Saccharomyces cerevisiae LIP5 – Lipoyl synthase, mitochondrial

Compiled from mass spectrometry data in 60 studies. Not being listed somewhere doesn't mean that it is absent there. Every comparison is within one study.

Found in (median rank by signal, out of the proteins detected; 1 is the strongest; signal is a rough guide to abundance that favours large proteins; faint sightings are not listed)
• cultured cells | rank 1700 of 3600 (48 studies, middle half 1500 to 1900)
• colonies | rank 1600 of 2500 (1 study)

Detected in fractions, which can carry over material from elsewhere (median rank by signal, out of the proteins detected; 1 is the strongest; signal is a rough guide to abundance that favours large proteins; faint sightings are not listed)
• cultured cells, nucleus | rank 540 of 3300 (1 study)
• cultured cells, 3,000 g pellet | rank 620 of 3900 (1 study)
• cultured cells, mitochondria | rank 550 of 2700 (6 studies, 190 to 750)
• cultured cells, vacuoles | rank 530 of 2100 (1 study)
• cultured cells, 1,000 g pellet | rank 770 of 3900 (1 study)
• cultured cells, vacuolar membrane | rank 750 of 2600 (1 study)
• cultured cells, chromatin | rank 1300 of 4600 (1 study)

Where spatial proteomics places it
• mitochondrion | yeast cells

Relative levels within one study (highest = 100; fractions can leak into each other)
• fractions of cultured cells: 3,000 g pellet 100, 1,000 g pellet 74, 6,000 g pellet 23

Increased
• Saccharomyces cerevisiae cells | 2 h recovery vs YPE growth, wild type | 1.8-fold (n=3)
• whole cells of Saccharomyces cerevisiae strain BY4741 | oleate vs glucose as carbon source | 2.2-fold (n=4)

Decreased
• soluble fraction of Saccharomyces cerevisiae cultures | 46 °C for 10 min vs 25 °C | quantified only in 25 °C (n=3)
• Saccharomyces cerevisiae chemostat cultures at dilution rate 0.2 per hour | nitrogen limitation (C/N 30) vs carbon limitation | 1.7-fold (n=2)
• Saccharomyces cerevisiae chemostat cultures at dilution rate 0.2 per hour | nitrogen limitation (C/N 50) vs carbon limitation | 1.8-fold (n=2)
• Saccharomyces cerevisiae cells grown in synthetic complete glucose medium | ups1Δ vs wild type | 1.9-fold (n=4)
• whole-cell homogenate of Saccharomyces cerevisiae (strain SSY122) cells grown in SCD medium | 8 mM DTT (2 h) vs untreated | 2-fold (n=3)
• whole-cell lysates of W303 yeast expressing V5-Pdr3 | PSD1 overexpression import stress vs no stress | 1.6-fold (n=3)
• haploid Saccharomyces cerevisiae cells grown in SCD medium | prior heat shock vs no heat shock, 20 h glucose starvation | 1.8-fold (n=4)